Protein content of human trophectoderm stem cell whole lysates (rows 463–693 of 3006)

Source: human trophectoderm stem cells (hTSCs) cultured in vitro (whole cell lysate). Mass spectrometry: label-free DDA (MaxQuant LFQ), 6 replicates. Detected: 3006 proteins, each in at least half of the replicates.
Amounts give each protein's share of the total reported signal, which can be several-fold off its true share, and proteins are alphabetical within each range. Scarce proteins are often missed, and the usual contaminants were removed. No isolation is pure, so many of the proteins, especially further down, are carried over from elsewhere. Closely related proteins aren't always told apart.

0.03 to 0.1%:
- AARS1 [usual location: cytoplasm and nucleus]
- ACOT7 [usual location: cytoplasm and cytosol]
- ALDH2 [usual location: mitochondrion]
- APRT [usual location: cytoplasm]
- ARPC5 [usual location: cytoplasm and cytoskeleton]
- CNDP2 [usual location: cytoplasm]
- CTSB [usual location: lysosome and melanosome]
- DLST [usual location: mitochondrion and nucleus]
- EHD2 [usual location: cell membrane and membrane]
- EIF3B [usual location: cytoplasm and stress granule]
- EIF3L [usual location: cytoplasm]
- EIF4G2
- ERO1A [usual location: endoplasmic reticulum and Golgi]
- ERP29 [usual location: endoplasmic reticulum and melanosome]
- FKBP4 [usual location: cytoplasm and cytosol]
- GSR [usual location: mitochondrion and cytoplasm]
- KARS1 [usual location: cytoplasm and cytosol]
- KTN1 [usual location: endoplasmic reticulum]
- LAMC1 [usual location: secreted and extracellular space]
- MACROH2A1 [usual location: nucleus and chromosome]
- MIF [usual location: secreted and cytoplasm]
- NOMO3/NOMO2 [usual location: endoplasmic reticulum]
- P4HA2 [usual location: endoplasmic reticulum]
- PARP1 [usual location: chromosome and nucleus]
- PCBP2 [usual location: nucleus and cytoplasm]
- RNH1 [usual location: cytoplasm and nucleus]
- RPL6 [usual location: cytoplasm and cytosol]
- RPS20 [usual location: cytoplasm]
- S100A10
- SEPTIN7 [usual location: cytoplasm and chromosome]
- SH3BGRL3 [usual location: cytoplasm and cytosol]
- SLC25A24 [usual location: mitochondrion]
- STOML2 [usual location: cell membrane and mitochondrion]
- TARS1 [usual location: cytoplasm]
- TPD52L2
- UGP2 [usual location: cytoplasm]

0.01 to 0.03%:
- ABCE1 [usual location: cytoplasm and mitochondrion]
- ACAT1 [usual location: mitochondrion]
- ACAT2 [usual location: cytoplasm and cytosol]
- ACSL4 [usual location: mitochondrion and peroxisome]
- ADH5 [usual location: cytoplasm]
- AKR1A1 [usual location: cytoplasm and cytosol]
- ALYREF [usual location: nucleus and cytoplasm]
- ANP32B [usual location: nucleus and cytoplasm]
- ARCN1 [usual location: cytoplasm and Golgi]
- ARF1/ARF3 [usual location: Golgi and synapse]
- ARHGAP1 [usual location: cytoplasm]
- ARPC2 [usual location: cytoplasm and cytoskeleton]
- ATAD3A [usual location: mitochondrion]
- ATL3 [usual location: endoplasmic reticulum]
- ATP5PD [usual location: mitochondrion]
- ATP6V1A [usual location: cytoplasm and cytosol]
- BUB3 [usual location: nucleus and chromosome]
- C1QBP [usual location: mitochondrion and nucleus]
- CAPN1 [usual location: cytoplasm and cell membrane]
- CAPS2
- CARS1 [usual location: cytoplasm]
- CAV1 [usual location: Golgi and cell membrane]
- CCAR2 [usual location: nucleus and cytoplasm]
- CEP170 [usual location: cytoplasm and cytoskeleton]
- CKAP5 [usual location: cytoplasm and cytoskeleton]
- CNN2
- COL1A2 [usual location: secreted and extracellular space]
- COL5A1 [usual location: secreted and extracellular space]
- COL6A1 [usual location: secreted and extracellular space]
- CSDE1 [usual location: cytoplasm and stress granule]
- CSTB [usual location: cytoplasm and nucleus]
- CTNNA1 [usual location: cytoplasm and cytoskeleton]
- CTPS1 [usual location: cytoplasm and cytosol]
- CYB5A [usual location: endoplasmic reticulum and microsome membrane]
- CYB5B [usual location: mitochondrion]
- DDB1 [usual location: cytoplasm and nucleus]
- DHX15 [usual location: nucleus and nucleolus]
- DNM2 [usual location: cytoplasm and cytoskeleton]
- DSG2 [usual location: cell membrane and cell junction]
- DSTN
- DYNC1I2 [usual location: cytoplasm and cytoskeleton]
- ECE1 [usual location: cell membrane]
- EGFR [usual location: cell membrane and endoplasmic reticulum]
- EIF2S2 [usual location: cytoplasm and cytosol]
- EIF3D [usual location: cytoplasm]
- EIF3G [usual location: cytoplasm and nucleus]
- EIF4A3 [usual location: nucleus and cytoplasm]
- EIF4B
- EIF5B [usual location: cytoplasm]
- ELAVL1 [usual location: cytoplasm and nucleus]
- ERAP1 [usual location: endoplasmic reticulum]
- ETF1 [usual location: cytoplasm]
- ETFB [usual location: mitochondrion]
- EWSR1 [usual location: nucleus and cytoplasm]
- FAU [usual location: cytoplasm and nucleus]
- FBL [usual location: nucleus and nucleolus]
- FDPS [usual location: cytoplasm]
- FERMT2 [usual location: cytoplasm and cell cortex]
- GALNT2 [usual location: Golgi and secreted]
- GDI1 [usual location: cytoplasm and Golgi]
- GLRX3 [usual location: cytoplasm and cytosol]
- GLS [usual location: mitochondrion and cytoplasm]
- GNAI2 [usual location: cytoplasm and cytoskeleton]
- H3C15/H3-4/H3-3A/… [usual location: nucleus and chromosome]
- HARS1 [usual location: cytoplasm]
- HEXB [usual location: lysosome and cytoplasmic vesicle]
- HLA-B [usual location: cell membrane and endoplasmic reticulum]
- HNRNPAB [usual location: nucleus and cytoplasm]
- HNRNPF [usual location: nucleus and nucleoplasm]
- HNRNPH3 [usual location: nucleus]
- HSD17B10 [usual location: mitochondrion]
- HSD17B4 [usual location: peroxisome]
- HUWE1 [usual location: cytoplasm and nucleus]
- IFIT3 [usual location: cytoplasm and mitochondrion]
- IKBIP [usual location: endoplasmic reticulum]
- IPO7 [usual location: cytoplasm and nucleus]
- LAMTOR1 [usual location: lysosome and late endosome membrane]
- LAP3 [usual location: cytoplasm]
- LIMA1 [usual location: cytoplasm and cell junction]
- LMAN2 [usual location: endoplasmic reticulum and Golgi]
- LONP1 [usual location: mitochondrion]
- LRP1 [usual location: cell membrane and membrane]
- MARCKS [usual location: cell membrane and cytoplasm]
- MARS1 [usual location: cytoplasm and cytosol]
- MDH1 [usual location: cytoplasm and cytosol]
- MT-CO2 [usual location: mitochondrion]
- MTDH [usual location: endoplasmic reticulum and nucleus]
- MTPN [usual location: cytoplasm and nucleus]
- MYADM [usual location: membrane]
- MYLK [usual location: cytoplasm and cell projection]
- NARS1 [usual location: cytoplasm]
- NNT [usual location: mitochondrion]
- NOP56 [usual location: nucleus and nucleolus]
- NOP58 [usual location: nucleus and nucleolus]
- NSFL1C [usual location: nucleus and Golgi]
- NUDC [usual location: cytoplasm and cytoskeleton]
- NUMA1 [usual location: nucleus and nucleoplasm]
- PABPC4 [usual location: cytoplasm]
- PAFAH1B1 [usual location: cytoplasm and cytoskeleton]
- PARP4 [usual location: cytoplasm and nucleus]
- PCNA [usual location: nucleus]
- PCYOX1 [usual location: lysosome]
- PDHB [usual location: mitochondrion]
- PDIA5 [usual location: endoplasmic reticulum]
- PFKL [usual location: cytoplasm]
- PGM1 [usual location: cytoplasm]
- PGRMC2 [usual location: membrane and nucleus]
- PHGDH
- PLOD3 [usual location: rough endoplasmic reticulum and endoplasmic reticulum]
- PRDX2 [usual location: cytoplasm]
- PRMT1 [usual location: nucleus and nucleoplasm]
- PSMB3 [usual location: cytoplasm and nucleus]
- PSMB7 [usual location: cytoplasm and nucleus]
- PSMC1 [usual location: cytoplasm and nucleus]
- PSMD12
- PSMD13
- PSMD6
- PSMD7
- PTGR1 [usual location: cytoplasm]
- PTPN1 [usual location: endoplasmic reticulum]
- PUF60
- PYGL [usual location: cytoplasm and cytosol]
- RAB1A [usual location: Golgi and endoplasmic reticulum]
- RAB2A [usual location: endoplasmic reticulum and melanosome]
- RAB5C [usual location: cell membrane and early endosome membrane]
- RAC1 [usual location: cell membrane and melanosome]
- RAI14 [usual location: cytoplasm and cytoskeleton]
- RAP1B/RAP1BL [usual location: cell membrane and cytoplasm]
- RBM14 [usual location: nucleus and nucleolus]
- RBMX/RBMXL1 [usual location: nucleus]
- RPL17 [usual location: cytoplasm]
- RPL32 [usual location: cytoplasm]
- RPL35A [usual location: cytoplasm]
- RPS10/RPS10P5 [usual location: cytoplasm and nucleus]
- RPS11 [usual location: cytoplasm and nucleus]
- RPS7 [usual location: cytoplasm and cytoskeleton]
- RRM2 [usual location: cytoplasm and nucleus]
- SAFB [usual location: nucleus]
- SARS1 [usual location: cytoplasm and nucleus]
- SDCBP [usual location: cell junction and focal adhesion]
- SEC13 [usual location: cytoplasmic vesicle and copii-coated vesicle membrane]
- SEC23A [usual location: cytoplasmic vesicle and copii-coated vesicle membrane]
- SERBP1 [usual location: cytoplasm and nucleus]
- SERPINB6 [usual location: cytoplasm]
- SET/SETSIP [usual location: cytoplasm and cytosol]
- SF3A1 [usual location: nucleus]
- SFXN1 [usual location: mitochondrion]
- SFXN3 [usual location: mitochondrion]
- SKP1
- SLC25A5 [usual location: mitochondrion and membrane]
- SNRNP200 [usual location: nucleus]
- SNRPD3 [usual location: cytoplasm and cytosol]
- SNX1 [usual location: endosome membrane and Golgi]
- SRM
- SRSF1 [usual location: cytoplasm and nucleus]
- SRSF2 [usual location: nucleus and nucleoplasm]
- SSBP1 [usual location: mitochondrion]
- SSR1 [usual location: endoplasmic reticulum]
- ST13/ST13P4/ST13P5 [usual location: cytoplasm]
- STMN1 [usual location: cytoplasm and cytoskeleton]
- STT3A [usual location: endoplasmic reticulum]
- SURF4 [usual location: endoplasmic reticulum and Golgi]
- TFG [usual location: endoplasmic reticulum]
- THBS1 [usual location: secreted and cell surface]
- TMED10 [usual location: endoplasmic reticulum and Golgi]
- TMEM43 [usual location: endoplasmic reticulum and nucleus]
- TMOD3 [usual location: cytoplasm and cytoskeleton]
- TMPO [usual location: nucleus and chromosome]
- TNPO1 [usual location: cytoplasm and nucleus]
- TOP1 [usual location: nucleus and nucleolus]
- TOP2A [usual location: cytoplasm and nucleus]
- TPM1 [usual location: cytoplasm and cytoskeleton]
- TPP2 [usual location: cytoplasm and nucleus]
- TRAP1 [usual location: mitochondrion]
- TUBB2A [usual location: cytoplasm and cytoskeleton]
- TUBB3 [usual location: cytoplasm and cytoskeleton]
- TWF1 [usual location: cytoplasm and cytoskeleton]
- TXNL1 [usual location: cytoplasm and nucleus]
- TXNRD1 [usual location: cytoplasm and nucleus]
- U2AF2 [usual location: nucleus]
- UBE2N/UBE2NL [usual location: nucleus and cytoplasm]
- UBE2V1 [usual location: nucleus]
- UBQLN1 [usual location: cytoplasm and nucleus]
- UHRF1 [usual location: nucleus]
- UPF1 [usual location: cytoplasm and p-body]
- UQCRC2 [usual location: mitochondrion]
- USO1 [usual location: cytoplasm and cytosol]
- USP14 [usual location: cytoplasm and cell membrane]
- USP5 [usual location: cytoplasm and stress granule]
- VAPA [usual location: endoplasmic reticulum and cell membrane]
- VAT1L
- VDAC3 [usual location: mitochondrion and membrane]
- XPO1 [usual location: cytoplasm and nucleus]
- YARS1 [usual location: cytoplasm and nucleus]
- YWHAH